== Bst1 (ADP-ribosyl cyclase/cyclic ADP-ribose hydrolase 2), Mus musculus ==

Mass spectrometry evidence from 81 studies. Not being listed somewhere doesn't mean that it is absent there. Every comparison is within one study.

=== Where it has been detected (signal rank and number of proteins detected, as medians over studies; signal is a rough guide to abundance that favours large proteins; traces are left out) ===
- podocytes — rank 230 of 7400 (1 study)
- hepatoma cells — rank 550 of 8600 (1 study)
- Hoxb8-derived neutrophils — rank 480 of 3900 (1 study)
- peritoneal macrophages — rank 750 of 6800 (1 study)
- mIMCD3 cells — rank 750 of 5400 (1 study)
- EpH4 cells — rank 580 of 1800 (1 study)
- renal proximal tubule cells — rank 750 of 2000 (1 study)
- liver-recruited macrophages — rank 1100 of 4600 (1 study)
- feces (microbial community with Mus musculus) — rank 510 of 750 (1 study)
- intestine — rank 1900 of 7600 (3 studies, 1400 to 1900)
- bone marrow neutrophils — rank 1500 of 4100 (2 studies, 700 to 2200)
- synovial fluid — rank 1100 of 2000 (1 study)
- urine — rank 1100 of 2000 (1 study)
- lung neutrophils — rank 1600 of 4000 (2 studies, 1500 to 1800)
- lung — rank 2400 of 6300 (10 studies, middle half 1900 to 3500)
- jejunum — rank 2600 of 7600 (2 studies, 1600 to 3700)
- spinal cord macrophages — rank 2800 of 8400 (1 study)
- bone marrow-derived dendritic cells — rank 1700 of 2900 (2 studies, 1600 to 1800)
- bone marrow-derived dendritic cells (Mus musculus with Murine coronavirus) — rank 1600 of 2600 (1 study)
- colon — rank 2900 of 7500 (1 study)
- bone marrow pro/pre-B cells — rank 2200 of 4200 (1 study)
- small intestine — rank 3100 of 6900 (1 study)
- gonadal white adipocytes — rank 3300 of 7600 (1 study)
- thoracic aorta — rank 3400 of 7900 (1 study)
- LM3 cells — rank 2900 of 5800 (1 study)
- pancreatic cancer organoids — rank 2900 of 5100 (1 study)
- macrophages — rank 3200 of 5500 (2 studies, 3000 to 3300)
- CD8+ T cells — rank 3800 of 7700 (1 study)
- blood myeloid cells — rank 3400 of 6000 (1 study)
- kidney — rank 3500 of 6300 (6 studies, 2100 to 5200)
- peritoneal exudate cells — rank 3000 of 4700 (1 study)
- subcutaneous white adipose tissue — rank 3700 of 6900 (2 studies, 3700 to 3800)
- spleen — rank 4200 of 8500 (4 studies, 2400 to 5300)
- lung tumor — rank 3400 of 5500 (1 study)
- RAW264.7 cells — rank 3300 of 4900 (1 study)
- peritoneal mast cells — rank 3200 of 4700 (1 study)
- Hepa 1-6 cells — rank 4200 of 7800 (1 study)
- femur — rank 3900 of 6200 (1 study)
- bone marrow-derived macrophages — rank 4400 of 7800 (3 studies, 2800 to 5100)
- epididymal white adipose tissue — rank 4100 of 6700 (2 studies, 3500 to 4700)
- liver — rank 4800 of 8700 (2 studies, 4600 to 5000)
- splenic red pulp macrophages — rank 4100 of 6400 (1 study)
- pelvis — rank 4000 of 6100 (1 study)
- forearm bone — rank 4200 of 6400 (1 study)
- kidney glomerulus — rank 5000 of 8800 (1 study)
- visceral adipose tissue — rank 5600 of 8700 (1 study)

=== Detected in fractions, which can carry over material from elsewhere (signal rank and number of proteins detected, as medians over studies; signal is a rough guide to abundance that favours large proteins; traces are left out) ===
- small intestinal epithelial cells, membranes — rank 160 of 6400 (1 study)
- dermal microvascular endothelial cells, extracellular vesicles — rank 410 of 3300 (1 study)
- lung, extracellular vesicles — rank 410 of 2600 (1 study)
- intestine, integral membranes — rank 570 of 1900 (1 study)
- spleen, integral membranes — rank 630 of 2200 (1 study)
- small intestinal epithelial cells, cytosol — rank 1300 of 4900 (1 study)
- brain endothelial cells, extracellular vesicles — rank 1400 of 4900 (1 study)

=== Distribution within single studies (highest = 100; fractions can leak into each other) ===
- fractions of 4T1 cells: large extracellular vesicles 100, small extracellular vesicles 87, 2800 g pellet 76, motile vesicles 67, down to blebbisomes 20

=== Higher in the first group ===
- cytoplasmic fraction of bone marrow cells from INR leukemic mice co-cultured with bone marrow endothelial cells; Compound 27 Elovl1 inhibitor (5 days) vs vehicle: 1.8-fold (n=3)
- bone marrow-derived macrophages from mice; LPS (24 h) vs untreated, wild type: quantified only in WT LPS 24h (n=3)
- bone marrow-derived macrophages from mice; LPS (48 h) vs untreated, wild type: quantified only in WT LPS 48h (n=3)
- bone marrow-derived macrophages differentiated in vitro with M-CSF from C57BL/6J mice; LPS (10 ng/ml, 24 h) vs untreated: 2-fold (n=4)
- sorted CD45-intermediate B220-intermediate IgM-negative pro- and pre-B cell precursors from bone marrow of mice; leukemia with heterozygous mutant IL7R vs control pro/pre-B cells: 2.9-fold (n=3)
- decellularized extracellular matrix of colon from mice; DSS colitis day 10 vs healthy: 8.3-fold (n=5)
- decellularized extracellular matrix of colon from mice; DSS colitis day 38 vs healthy: 11-fold (n=5)
- decellularized extracellular matrix of colon from mice; DSS colitis day 80 vs healthy: 3.3-fold (n=5)
- medium conditioned for 24 h by gonadal white adipose tissue adipocytes from high-fat-diet-fed mice; medium from Atg7 knockout adipocytes vs medium from wild type adipocytes, both on high-fat diet: 2.4-fold (n=4)
- kidney of C57BL/6J mice; 4 weeks vs 1 week of age: 4.8-fold (n=10)
- mouse macrophages in culture; Neisseria OMVs (50 µg/mL, 24 h) vs PBS: 3.1-fold (n=3)
- macrophages differentiated in culture from mouse Hoxb8 progenitors with M-CSF; LPS (100 ng/ml, 24 h) vs untrained: 1.6-fold (n=4)
- pancreas of mice; cerulein-induced acute pancreatitis vs sham: 1.5-fold (n=6)
- back skin of adult mice; imiquimod with vehicle gel vs vehicle gel only: 1.9-fold (n=6)
- spleen of C57BL/6J mice; 4 weeks vs 1 week of age: 4.1-fold (n=10)
- spleen of C57BL/6J mice; 8 weeks vs 4 weeks of age: 1.5-fold (n=10)
- murine T cells; hypoxia vs normoxia, wild type: 4.2-fold (n=4)
- thymus of mice; Lck knockout vs wild type: 5.1-fold (n=3)

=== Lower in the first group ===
- intestinal epithelial cells isolated from the colon of mice; wild-type Citrobacter rodentium infection vs uninfected: 1.6-fold (n=2)
- extracellular vesicles from J774 mouse macrophage cultures; Coxiella burnetii infection vs uninfected: 2.6-fold
- liver of adult male CD2F1 mice; C26 tumour-bearing cachexia vs PBS control, both vehicle-treated: 1.7-fold (n=4)
- primary hepatocytes isolated from liver of adult male C57BL/6NTac mice and 2D-cultured vs liver of adult male C57BL/6NTac mice; 24 h 2D culture of primary hepatocytes vs whole liver: quantified only in Liver (n=8)
- subcutaneous white adipose tissue of male C57BL/6J mice; cold (5 °C) vs thermoneutral (30 °C), 3 weeks: 1.9-fold (n=5)
- 24 h urine collections from adult LRP2(fl/fl);apoE-Cre mice; proximal tubule megalin deletion vs Cre-negative control, before cardiac arrest and CPR: 2.6-fold (n=2)

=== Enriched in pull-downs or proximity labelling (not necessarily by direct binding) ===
- anti-FLAG pull-downs from conditionally immortalized mouse podocytes (hsMPs) expressing 3XFLAG-tagged protein; 3XFLAG-TAZ pull-down vs 3XFLAG-Ruby pull-down: quantified only in TAZ bait (n=5)

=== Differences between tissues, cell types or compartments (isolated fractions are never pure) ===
- extracellular vesicles from mouse 4T1 breast cancer cells; MoVes vs large EVs: 1.7-fold lower (n=3)
- Mus musculus nuclear extract; kidney vs liver, ZT4: quantified only in Kidney ZT4 (n=3)
- Mus musculus nuclear extract; lung vs liver, ZT7: quantified only in Lung ZT7 (n=3)